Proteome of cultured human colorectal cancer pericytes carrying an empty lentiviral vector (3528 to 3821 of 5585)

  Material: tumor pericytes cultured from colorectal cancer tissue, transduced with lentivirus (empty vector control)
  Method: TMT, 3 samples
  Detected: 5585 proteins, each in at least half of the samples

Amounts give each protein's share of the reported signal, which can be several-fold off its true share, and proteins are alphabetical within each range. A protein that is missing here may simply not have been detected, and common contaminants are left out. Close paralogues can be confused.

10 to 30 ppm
symbol	accession
ABR	Q12979
ABRAXAS2	Q15018
ACBD5	Q5T8D3
ACSF3	Q4G176
ACTR5	Q9H9F9
ADAM17	P78536
AKT2	P31751
ALDH1A3	P47895
ANAPC4	Q9UJX5
ANAPC5	Q9UJX4
ANO10	Q9NW15
APIP	Q96GX9
APOOL	Q6UXV4
APTX	Q7Z2E3
ARHGEF10	O15013
ARL6IP1	Q15041
ARL6IP4	Q66PJ3
ARMCX3	Q9UH62
ASCC1	Q8N9N2
ATG4B	Q9Y4P1
ATP2B4	P23634
ATRX	P46100
AUP1	Q9Y679
BCL9L	Q86UU0
BUD23	O43709
C6orf120	Q7Z4R8
CANT1	Q8WVQ1
CARD19	Q96LW7
CAVIN3	Q969G5
CCNT1	O60563
CCZ1B	P86790
CD46	P15529
CDCA2	Q69YH5
CDK5	Q00535
CDS2	O95674
CERT1	Q9Y5P4
CHEK1	O14757
CHMP5	Q9NZZ3
CISD1	Q9NZ45
CLIP2	Q9UDT6
CMBL	Q96DG6
COG2	Q14746
COG8	Q96MW5
COIL	P38432
CTCF	P49711
CUX1	Q13948
CXorf38	Q8TB03
CYBA	P13498
DAB2	P98082
DAPK3	O43293
DAXX	Q9UER7
DBR1	Q9UK59
DBT	P11182
DCAF1	Q9Y4B6
DDAH2	O95865
DDHD1	Q8NEL9
DEGS1	O15121
DGLUCY	Q7Z3D6
DHTKD1	Q96HY7
DHX33	Q9H6R0
DMAC1	Q96GE9
DNAAF10	Q96MX6
DNM1	Q05193
DNPEP	Q9ULA0
DPM3	Q9P2X0
DPP7	Q9UHL4
DYNLT1	P63172
EHMT1	Q9H9B1
ENOSF1	Q7L5Y1
ERCC4	Q92889
ERMP1	Q7Z2K6
ETFDH	Q16134
FAP	Q12884
FHIP2A	Q5W0V3
FHOD1	Q9Y613
FLAD1	Q8NFF5
FTSJ1	Q9UET6
GADD45GIP1	Q8TAE8
GALNT12	Q8IXK2
GEMIN6	Q8WXD5
GFER	P55789
GFM2	Q969S9
GGA1	Q9UJY5
GIT1	Q9Y2X7
GLA	P06280
GNPAT	O15228
GPAA1	O43292
GSK3B	P49841
GTPBP6	O43824
H1-2	P16403
H3-3A	P84243
HAX1	O00165
HDGFL3	Q9Y3E1
HELZ	P42694
HGF	P14210
HGH1	Q9BTY7
HS1BP3	Q53T59
HTRA2	O43464
IFNGR1	P15260
ILVBL	A1L0T0
IRF3	Q14653
ISG20	Q96AZ6
ITM2B	Q9Y287
JAGN1	Q8N5M9
JPT2	Q9H910
KDELR2	P33947
KIF22	Q14807
KIN	O60870
KNTC1	P50748
KPNA1	P52294
KYAT1	Q16773
LAMTOR5	O43504
LEMD3	Q9Y2U8
LIG1	P18858
LRBA	P50851
LTBP1	Q14766
LYRM7	Q5U5X0
MAP2	P11137
MAPRE2	Q15555
MARK2	Q7KZI7
MCU	Q8NE86
MED23	Q9ULK4
MED27	Q6P2C8
MICU2	Q8IYU8
MRPL10	Q7Z7H8
MRPL23	Q16540
MRPL27	Q9P0M9
MRPL40	Q9NQ50
MRPL50	Q8N5N7
MRPS21	P82921
MRPS33	Q9Y291
MT-ATP8	P03928
MT-ND5	P03915
MTERF3	Q96E29
MTFP1	Q9UDX5
MTIF2	P46199
MTMR2	Q13614
MVK	Q03426
MYEF2	Q9P2K5
NACC1	Q96RE7
NADK2	Q4G0N4
NAF1	Q96HR8
NAGA	P17050
NDUFA2	O43678
NDUFB9	Q9Y6M9
NECAP2	Q9NVZ3
NECTIN2	Q92692
NEDD1	Q8NHV4
NEDD4	P46934
NEK6	Q9HC98
NEMP1	O14524
NFIX	Q14938
NGLY1	Q96IV0
NHLRC2	Q8NBF2
NLRX1	Q86UT6
NME3	Q13232
NME4	O00746
NOL3	O60936
NOSIP	Q9Y314
NT5C	Q8TCD5
NUDCD2	Q8WVJ2
NUDT12	Q9BQG2
NUDT15	Q9NV35
NUDT16L1	Q9BRJ7
NUDT4	Q9NZJ9
NUDT9	Q9BW91
NUF2	Q9BZD4
NVL	O15381
OPA3	Q9H6K4
OTUD4	Q01804
OXSM	Q9NWU1
PACS1	Q6VY07
PAK4	O96013
PALS1	Q8N3R9
PAPSS2	O95340
PDF	Q9HBH1
PEG10	Q86TG7
PINX1	Q96BK5
PIP4K2B	P78356
PIP5K1A	Q99755
PITX1	P78337
PKN1	Q16512
PLA2G15	Q8NCC3
PLPP3	O14495
PMS1	P54277
POGLUT2	Q6UW63
POLR2I	P36954
POLR3C	Q9BUI4
POLR3F	Q9H1D9
PORCN	Q9H237
PPFIA1	Q13136
PPIC	P45877
PPP1R10	Q96QC0
PPP2R5C	Q13362
PPP6R1	Q9UPN7
PREPL	Q4J6C6
PRKAG1	P54619
PRKCD	Q05655
PSMD10	O75832
PUM2	Q8TB72
PXK	Q7Z7A4
RAB5B	P61020
RAD18	Q9NS91
RBM42	Q9BTD8
RBM45	Q8IUH3
RCC1L	Q96I51
RNF126	Q9BV68
RNF14	Q9UBS8
RNF149	Q8NC42
RNF2	Q99496
RPRD1A	Q96P16
RSF1	Q96T23
RWDD1	Q9H446
RWDD4	Q6NW29
SARS2	Q9NP81
SCAF4	O95104
SCAMP1	O15126
SELENOF	O60613
SELENOH	Q8IZQ5
SENP3	Q9H4L4
SERPINB8	P50452
SETD7	Q8WTS6
SGO2	Q562F6
SH3KBP1	Q96B97
SLC27A4	Q6P1M0
SLC30A1	Q9Y6M5
SLC33A1	O00400
SLC35F6	Q8N357
SLC44A2	Q8IWA5
SMAP	O00193
SMARCE1	Q969G3
SMG8	Q8ND04
SMYD5	Q6GMV2
SNX8	Q9Y5X2
SOAT1	P35610
SPAG5	Q96R06
SPAG7	O75391
SPRYD7	Q5W111
SPTLC2	O15270
SRBD1	Q8N5C6
STAMBPL1	Q96FJ0
STAT5B	P51692
STING1	Q86WV6
STX4	Q12846
STX6	O43752
SUGP1	Q8IWZ8
TAB1	Q15750
TAF6	P49848
TAOK1	Q7L7X3
TBC1D24	Q9ULP9
TERF2IP	Q9NYB0
TFDP1	Q14186
TGFBR2	P37173
TIA1	P31483
TMEM11	P17152
TOR3A	Q9H497
TOR4A	Q9NXH8
TPRG1L	Q5T0D9
TPRKB	Q9Y3C4
TRABD	Q9H4I3
TRAM2	Q15035
TRAPPC5	Q8IUR0
TRIM47	Q96LD4
TTK	P33981
TUBGCP4	Q9UGJ1
UBAC2	Q8NBM4
UBR1	Q8IWV7
UFC1	Q9Y3C8
UHRF2	Q96PU4
UQCRQ	O14949
URM1	Q9BTM9
USP19	O94966
USP3	Q9Y6I4
USP8	P40818
VAC14	Q08AM6
VCPIP1	Q96JH7
VMA21	Q3ZAQ7
VPS11	Q9H270
VPS18	Q9P253
VPS37B	Q9H9H4
VPS52	Q8N1B4
WASL	O00401
WBP2	Q969T9
WFS1	O76024
WIZ	O95785
WTAP	Q15007
YES1	P07947
YTHDF1	Q9BYJ9
ZC3H13	Q5T200
ZCCHC8	Q6NZY4
ZFPL1	O95159
ZMYND8	Q9ULU4
ZNF592	Q92610
ZNHIT6	Q9NWK9